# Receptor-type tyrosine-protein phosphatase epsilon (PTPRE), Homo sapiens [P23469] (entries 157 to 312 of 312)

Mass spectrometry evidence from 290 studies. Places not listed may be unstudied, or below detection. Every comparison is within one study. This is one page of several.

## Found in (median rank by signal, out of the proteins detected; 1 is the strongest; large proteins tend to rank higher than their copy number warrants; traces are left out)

• KM12 cells [rank 4100 of 6700 (1 study)]
• GP2d cells [rank 4000 of 6200 (1 study)]
• MM.1S cells [rank 4600 of 8300 (1 study)]
• liver sinusoidal endothelial cells [rank 4200 of 6800 (1 study)]
• DKFZ-BT40 cells [rank 3900 of 5600 (1 study)]
• HCT116 cells [rank 4600 of 7900 (4 studies, 2200 to 6200)]
• SW620 cells [rank 4300 of 6800 (3 studies, 3400 to 5100)]
• iPSC-derived retinal pigment epithelium [rank 4500 of 7600 (1 study)]
• renal proximal tubular epithelial cells [rank 4600 of 7500 (1 study)]
• transplanted colon organoids [rank 4300 of 6700 (1 study)]
• ME-1 cells [rank 4000 of 5800 (1 study)]
• urothelial cells (Homo sapiens with BK polyomavirus) [rank 4600 of 7500 (1 study)]
• renal proximal tubular epithelial cells (Homo sapiens with BK polyomavirus) [rank 4700 of 7500 (1 study)]
• MFM223 and MDA-MB-231 cells [rank 4500 of 6900 (1 study)]
• urothelial cells [rank 4700 of 7500 (1 study)]
• K562 cells [rank 5000 of 8100 (1 study)]
• KM12SM cells [rank 4500 of 6700 (1 study)]
• glioma stem cells [rank 5300 of 8500 (2 studies, 4000 to 6500)]
• SEM cells [rank 5200 of 8100 (1 study)]
• Calu-3 cells (Homo sapiens with Severe acute respiratory syndrome coronavirus 2) [rank 5000 of 7500 (2 studies, 4900 to 5100)]
• pancreatic tumor [rank 5200 of 8200 (2 studies, 5000 to 5500)]
• U2OS cells [rank 5600 of 9300 (2 studies, 5100 to 6000)]
• Huh7 cells [rank 4900 of 7300 (2 studies, 4800 to 5100)]
• colon organoids [rank 5100 of 7400 (1 study)]
• mesenchymal stem cells [rank 5100 of 7500 (1 study)]
• LS1034 cells [rank 5300 of 7900 (1 study)]
• lymphoma cell lines [rank 5700 of 9100 (1 study)]
• SW480 cells [rank 5300 of 7900 (3 studies, 3500 to 5900)]
• HT-29 cells [rank 5200 of 7500 (1 study)]
• DLD-1 cells [rank 5800 of 9300 (2 studies, 5300 to 6400)]
• SH-SY5Y cells [rank 5900 of 9400 (3 studies, 3200 to 6500)]
• HMC3 cells [rank 5500 of 8200 (1 study)]
• 1321N1 cells [rank 6500 of 11000 (1 study)]
• MCF7 cells [rank 5600 of 8300 (1 study)]
• LNCaP cells [rank 6100 of 8800 (1 study)]
• Merkel cell carcinoma xenograft tumor (Homo sapiens with Mus musculus) [rank 7200 of 11000 (1 study)]
• HEK293 cells [rank 7400 of 11000 (1 study)]
• SK-MEL-28 cells [rank 7500 of 11000 (1 study)]

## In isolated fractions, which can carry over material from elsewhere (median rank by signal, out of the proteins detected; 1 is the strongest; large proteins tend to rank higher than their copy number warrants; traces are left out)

• SUP-B15 cells, cell surface [rank 140 of 2300 (1 study)]
• THP-1 cells, cell surface [rank 130 of 540 (1 study)]
• KOPN-8 cells, cell surface [rank 450 of 2100 (1 study)]
• pancreatic stellate cells, cell surface [rank 430 of 1800 (1 study)]
• N/TERT keratinocytes, cell surface [rank 610 of 2800 (1 study)]
• iPSC-derived astrocytes, extracellular vesicles [rank 630 of 2700 (1 study)]
• angular gyrus, sarkosyl-insoluble fraction [rank 2000 of 7500 (1 study)]
• A549 cells, early endosomes (Homo sapiens with Influenza A virus) [rank 2000 of 7400 (1 study)]

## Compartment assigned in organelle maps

• plasma membrane [iNeurons]

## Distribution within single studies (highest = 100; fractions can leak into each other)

• biliary tract cancer cell lines 100, stomach cancer cell lines 85, kidney cancer cell lines 78, pancreas cancer cell lines 69, down to soft tissue cancer cell lines 15
• HCC1187 cells 100, HCC1569 cells 93, BT-549 cells 91, HCC1954 cells 57, down to SK-BR-3 cells 28
• SUM149PT cells 100, MCF7 cells 68, MDA-MB-157 cells 57, HCC1143 cells 52, down to CAL-51 cells 26
• MDA-MB-231 cells 100, BT-549 cells 81, HCC1937 cells 41, SUM185PE cells 31, down to MDA-MB-468 cells 25
• Kupffer cells 100, liver sinusoidal endothelial cells 29
• SUP-B15 cells cell surface 100, KOPN-8 cells cell surface 24, TOM-1 cells cell surface 12, REH cells cell surface 1, down to BEL-1 cells cell surface 1
• Kasumi-1 cells 100, OCI-AML2 cells 94, MOLM-13 cells 86, PL-21 cells 76, down to EOL-1 cells 13
• COG-LL-355h cells 100, 380 cells 56, TMD5 cells 42, KOPN-8 cells 41, down to RPMI-8402 cells 9
• SU.86.86 cells 100, TT cells 20, KYSE-270 cells 16
• HUVEC 100, iPSC-derived endothelial cells 58
• SNU-387 cells 100, SNU-182 cells 29, HLF cells 22, HuH-6 cells 19, down to Huh7 cells 1
• SNU-387 cells 100, SNU-182 cells 30, HLF cells 22, Huh-6 cells 19, down to Huh7 cells 1
• NOMO-1 cells 100, K562 cells 9
• fractions of MDA-MB-231 cells: small extracellular vesicles 100, motile vesicles 48, blebbisomes 47, large extracellular vesicles 37

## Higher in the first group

• EBV infection (2 days) vs uninfected — primary B cells isolated from human peripheral blood and cultured — 2.9× (n=3)
• EBV infection (4 days) vs uninfected — primary B cells isolated from human peripheral blood and cultured — 1.9× (n=3)
• EBV infection (7 days) vs uninfected — primary B cells isolated from human peripheral blood and cultured — 1.6× (n=3)
• 24 h after induction vs uninduced, both DMSO vehicle — chromatin fraction of human BLaER1 cells — 2.8× (n=3)
• hESC-macrophage engraftment vs no macrophages, day 3 — engineered cardiac microtissues from human embryonic stem cell-derived cardiomyocytes and fibroblasts — 1.7× (n=7)
• 12 h after BCR stimulation vs before stimulation — primary chronic lymphocytic leukemia B cells from peripheral blood of patients, cultured ex vivo — 2.7× (n=6)
• 24 h after BCR stimulation vs before stimulation — primary chronic lymphocytic leukemia B cells from peripheral blood of patients, cultured ex vivo — 3× (n=6)
• 48 h after BCR stimulation vs before stimulation — primary chronic lymphocytic leukemia B cells from peripheral blood of patients, cultured ex vivo — 2.7× (n=6)
• 96 h after BCR stimulation vs before stimulation — primary chronic lymphocytic leukemia B cells from peripheral blood of patients, cultured ex vivo — 2× (n=6)
• FBL knockdown vs scrambled control, 96 h — cultured human cells — 1.5× (n=3)
• ATP5F1B knockout vs wild type — human HEK293 cells — quantified only in ATP5F1B KO (n=3)
• 14 days on 3D PDMS scaffolds vs day 0 — CD34-positive hematopoietic stem cells from mobilized peripheral blood of healthy donors, expanded in vitro — 1.6× (n=4)
• sodium butyrate (0.5 mM, 5 days) vs undifferentiated — human HL-60 clone 15 cells — 1.9× (n=4)
• sodium butyrate plus IL-5 (5 days) vs undifferentiated — human HL-60 clone 15 cells — 2× (n=4)
• induced hepatocytes vs iPSCs, both control — induced hepatocytes differentiated from human iPSCs in culture vs human induced pluripotent stem cells — quantified only in iHep control (n=5)
• day 1 vs day 0 of neuronal differentiation — H9 human embryonic stem cells differentiating into induced neurons by NGN2 induction — 2.3× (n=2)
• day 2 vs day 0 of neuronal differentiation — H9 human embryonic stem cells differentiating into induced neurons by NGN2 induction — 2.6× (n=2)
• day 4 vs day 0 of neuronal differentiation — H9 human embryonic stem cells differentiating into induced neurons by NGN2 induction — 1.5× (n=2)
• day 6 vs day 0 of neuronal differentiation — H9 human embryonic stem cells differentiating into induced neurons by NGN2 induction — 1.4× (n=2)
• day 60 vs day 5 of maturation, wild type — human iPSC-derived cardiomyocytes — 3.3× (n=3)
• day 60 vs day 5 of maturation, cTnC D65A mutant — human iPSC-derived cardiomyocytes — 59× (n=3)
• iPSC-derived endothelial cells (day 21) vs undifferentiated iPSCs — human iPSC-derived endothelial cells vs human induced pluripotent stem cells — quantified only in iEC (n=3)
• day 28 of neuronal differentiation vs undifferentiated iPSCs — human KOLF2.1J iPSCs differentiated into neurons in culture — 3.2× (n=5)
• activation for 18 h vs unstimulated — human Jurkat T cells — 1.5× (n=3)
• TGF-β1 vs untreated — human LX-2 hepatic stellate cell line lysates — 2.1× (n=6)
• M1 macrophages vs monocytes — monocyte-derived myeloid cells from healthy human blood donors vs monocytes from healthy human blood donors — 2.7× (n=3)
• M2 macrophages vs monocytes — monocyte-derived myeloid cells from healthy human blood donors vs monocytes from healthy human blood donors — 2.7× (n=3)
• TGF-β1 (10 days) vs untreated — human MCF10A cells — 1.8× (n=2)
• co-culture with neural progenitor cells vs spheroids alone — human MCF-7 breast cancer cells FACS-sorted from 3D spheroids — 1.4× (n=4)
• radioresistant vs parental (radiosensitive) — human MDA-MB-231 triple-negative breast cancer cells — 19× (n=3)
• DOT1L inhibitor plus EZH2 inhibitor vs DMSO — human OCI-Ly8 diffuse large B cell lymphoma cells — 1.7× (n=4)
• compound T (48 h) vs DMSO — human PC3 cells — 1.9× (n=3)
• day 3 vs day 0 of neuronal induction, 2D culture — human ReNcell neural stem cells differentiated into neurons — 2.1× (n=2)
• day 8 vs day 0 of neuronal induction, 2D culture — human ReNcell neural stem cells differentiated into neurons — 3× (n=2)
• day 18 vs day 0 of neuronal induction, 2D culture — human ReNcell neural stem cells differentiated into neurons — 2.6× (n=2)
• day 3 vs day 0 of neuronal induction, 3D culture — human ReNcell neural stem cells differentiated into neurons — 1.9× (n=2); this study has 2 more such comparisons
• heterozygous USP7 knockout vs wild type, undifferentiated — human SH-SY5Y neuroblastoma cells — 2.3× (n=3)
• retinoic acid in 10% FBS for 6 days vs undifferentiated — human SH-SY5Y neuroblastoma cells — 4.6× (n=3)
• retinoic acid then retinoic acid plus TPA in 10% FBS for 6 days vs undifferentiated — human SH-SY5Y neuroblastoma cells — 9× (n=3)
• retinoic acid then retinoic acid plus TPA in 3% FBS for 6 days vs undifferentiated — human SH-SY5Y neuroblastoma cells — 5.8× (n=3)
• periprosthetic joint infection vs non-infectious arthroplasty failure — sonicate fluid from arthroplasty components removed at revision surgery from people — 2.7× (n=24)
• 20 nm ammonium gold nanoparticles (15 µg/mL, 24 h) vs untreated — undifferentiated human THP-1 monocytic cells — 1.8× (n=3)
• 40 nM bis-HTE-dd-cGAMP for 18 h vs untreated — human THP-1 monocytic cells — 1.5× (n=4)
• PMA-differentiated M0 macrophages vs undifferentiated THP-1 monocytes — PMA-differentiated human THP-1 macrophages vs human THP-1 cells — 2.1× (n=3)
• prostratin vs untreated — human U1 promonocytic cells latently infected with HIV-1 — 2.3× (n=3)
• temozolomide for 10 days vs untreated — human U251 glioblastoma cells under continuous temozolomide treatment — 1.5× (n=5)
• Nutlin-3a (24 h) vs DMSO, in parental cells — human U2OS osteosarcoma cells — 2.1× (n=10)
• Nutlin-3a (24 h) vs DMSO, in RFX7 knock-out cells — human U2OS osteosarcoma cells — 2.1× (n=10)
• prostratin vs untreated — human U937 promonocytic cells — 1.7× (n=3)
• DON plus prostratin vs untreated — human U937 promonocytic cells — 1.4× (n=3)
• reconditioning with whole blood vs decellularized — tissue-engineered human veins — 1.5× (n=15)

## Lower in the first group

• 22Rv1 prostate cancer cells vs benign RWPE-1 cells, both in MEM — human 22Rv1 prostate cancer cells vs human RWPE-1 benign prostate epithelial cells — quantified only in RWPE-1 MEM (n=3)
• SARS-CoV-2 infection vs mock — primary human brain astrocytes cultured from healthy cortical tissue — 1.6× (n=3)
• HIV-1 and SARS-CoV-2 co-infection vs mock — primary human brain astrocytes cultured from healthy cortical tissue — 1.7× (n=3)
• c9+FTLD-TDP vs healthy control — brain tissue from human donors — 2.6× (n=10)
• IFNα2a vs untreated — cell surface-enriched proteins from primary human CD14+ monocytes cultured overnight — 1.5× (n=5)
• 120 days of differentiation vs undifferentiated stem cells — human neocortex-derived neuroepithelial stem cell cultures — 3.3× (n=2)
• WEHI-092 (10 µM, 6 h) vs DMSO — human DLD-1 colorectal cancer cells — 1.8× (n=5)
• WEHI-092 (6 h) vs DMSO — human DLD-1 colorectal adenocarcinoma cells — 1.8× (n=5)
• invasive carcinoma vs FOXJ1-negative epithelium — laser-microdissected epithelial cells from human fallopian tube lesions and high-grade serous carcinoma — 1.6× (n=6)
• 5 µM FRB44 vs untreated — patient-derived GNS166 glioma stem cells cultured as adherent neural stem cell cultures — 1.6× (n=4)
• 5 µM FRB56 vs untreated — patient-derived GNS166 glioma stem cells cultured as adherent neural stem cell cultures — 1.8× (n=4)
• JC polyomavirus infection (day 28) vs mock infection — small extracellular vesicles from the supernatant of human iPSC-derived astrocytes — 1.9× (n=4)
• day 10 of neuronal differentiation vs undifferentiated iPSCs — human KOLF2.1J iPSCs differentiated into neurons in culture — 3.7× (n=5)
• hepatocellular carcinoma vs intrahepatic cholangiocarcinoma on normal liver — fresh-frozen tumour tissue from patients with liver or bile duct cancers — 4.7× (n=6)
• large cell neuroendocrine carcinoma vs adenocarcinoma — early-stage non-small cell lung cancer tumours — 1.4× (n=10)
• 100 nM crenolanib vs DMSO control — human MOLM-14 acute myeloid leukemia cells — 1.4× (n=3)
• 100 nM crenolanib vs DMSO control — extracellular vesicles secreted by human MOLM-14 acute myeloid leukemia cells — 2× (n=3)
• 10 nM crenolanib plus 50 nM HPI-1 vs DMSO control — extracellular vesicles secreted by human MOLM-14 acute myeloid leukemia cells — 1.7× (n=3)
• interferon gamma (M1 polarisation) vs M-CSF-only control — surface proteins of human monocyte-derived macrophages differentiated in culture from CD14+ blood monocytes — 1.6× (n=2)
• ALKAL2 with lorlatinib vs ALKAL2 alone, 24 h — human NB1 neuroblastoma cells — 1.4× (n=2)
• differentiated vs undifferentiated, wild type — human SH-SY5Y neuroblastoma cells — quantified only in Undiff WT (n=3)
• MZ1-resistant vs parental — human SUM159 breast cancer cells — 1.9× (n=4)
• Semliki Forest virus infection vs mock — human THP-1 cells — 1.7× (n=4)

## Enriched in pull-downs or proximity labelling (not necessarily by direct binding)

• surface-biotinylated capture vs control capture, hypoxia — streptavidin pull-downs from patient-derived glioblastoma culture U3017MG — quantified only in Surface hypoxia (n=3)
• basolateral biotinylated pull-down vs non-biotinylated background — NeutrAvidin pull-downs from polarized human T84 cell monolayers on transwell inserts — 2.3× (n=4)
• surface-biotinylated capture vs control capture, normoxia — streptavidin pull-downs from human U87MG glioma cells — quantified only in Surface normoxia (n=3)

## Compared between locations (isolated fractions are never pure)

• immune-enriched vs tumor-enriched cellular neighborhood — archival FFPE triple-negative breast cancer tissue, laser-microdissected cellular neighborhoods — 10× higher (n=4)
• nucleus vs cytosol, resting cells — Homo sapiens CD4+ T cells — 4.6× lower (n=3)
• membrane/organelle fraction vs cytosol, resting cells — Homo sapiens CD4+ T cells — 3.1× lower (n=3)
• isolated cerebral vessels vs bulk cortical tissue — cortical brain tissue of healthy adult humans — 3.1× lower (n=4)
• FOXJ1-positive vs FOXJ1-negative epithelium — laser-microdissected epithelial cells from human fallopian tube lesions and high-grade serous carcinoma — 2.2× lower (n=25)
• immortalized HCMEC/D3 cells vs primary HBMVEC — Homo sapiens — 3.7× lower (n=3)
• HCT116 vs HCT15 cells, both with BSA vehicle — Homo sapiens — quantified only in HCT116 BSA (n=6)
• HUVECs vs iPSCs — Homo sapiens — quantified only in HUVEC (n=3)
• 100,000 g pellet vs 10,000 g pellet — extracellular vesicles from conditioned medium of human Jurkat cells — 2.6× higher (n=3)
• low-density vs normal-density neutrophils, both from G-CSF-treated donors — Homo sapiens — 2.9× lower (n=6)
• MoVes vs small EVs — extracellular vesicles from human MDA-MB-231 breast cancer cells — 2× lower (n=3)
• small extracellular vesicles vs cell lysate — human SW480 colorectal cancer cells — quantified only in SW480 sEV (n=3)
• large extracellular vesicles vs cell lysate — human SW480 colorectal cancer cells — quantified only in SW480 lEV (n=3)
• small extracellular vesicles vs cell lysate — human SW620 colorectal cancer cells — quantified only in SW620 sEV (n=3)
• large extracellular vesicles vs cell lysate — human SW620 colorectal cancer cells — quantified only in SW620 lEV (n=3)

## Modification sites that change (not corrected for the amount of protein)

• Y696 tyrosine phosphorylation (P23469): CSK inhibitor (120 min) vs DMSO — human DOHH2 B-cell lymphoma cells — 2.2× lower (n=3)
• Y696 tyrosine phosphorylation (P23469): 3-IB-PP1 (120 min) vs DMSO — human TMD8 B-cell lymphoma cells expressing analog-sensitive CSK-T266G — 2× lower (n=2)
• Y696 tyrosine phosphorylation (P23469): CSK inhibitor (120 min) vs DMSO — human TMD8 B-cell lymphoma cells — 2.6× lower (n=3)